# Elongation factor Ts, mitochondrial (TSFM) in Chlorocebus sabaeus

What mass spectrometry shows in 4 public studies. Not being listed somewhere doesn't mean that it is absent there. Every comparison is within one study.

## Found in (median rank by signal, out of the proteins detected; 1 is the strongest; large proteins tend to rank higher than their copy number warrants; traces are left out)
- COS-7 cells: no. 900 of 7900 (1 study)
- Vero E6 cells (Chlorocebus sabaeus with Severe acute respiratory syndrome coronavirus 2): no. 1300 of 4400 (3 studies, 1000 to 2000)
- Vero E6 cells: no. 2200 of 5100 (2 studies, 2100 to 2400)